# Uncharacterized protein (C10B5.3) in Caenorhabditis elegans

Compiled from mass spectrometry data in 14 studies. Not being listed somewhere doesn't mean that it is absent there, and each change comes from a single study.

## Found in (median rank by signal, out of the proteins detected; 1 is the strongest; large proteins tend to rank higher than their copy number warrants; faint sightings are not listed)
whole organism; no. 1900 of 4800 (4 studies, 1400 to 3500)
whole body; no. 2200 of 5100 (3 studies, 1900 to 3500)
whole animal; no. 3000 of 5000 (3 studies, 2800 to 3300)
young adult; no. 3300 of 5200 (2 studies, 3200 to 3300)

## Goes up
day 6 vs day 0, wild type — insoluble protein aggregates from Caenorhabditis elegans — 3.9× (n=3)
day 15 vs day 1 of adulthood, wild type — whole adult C. elegans worms — 1.8× (n=4)
adult day 12 vs adult day 2, both control RNAi — whole adult Caenorhabditis elegans worms fed E. coli HT115 — 1.6× (n=5)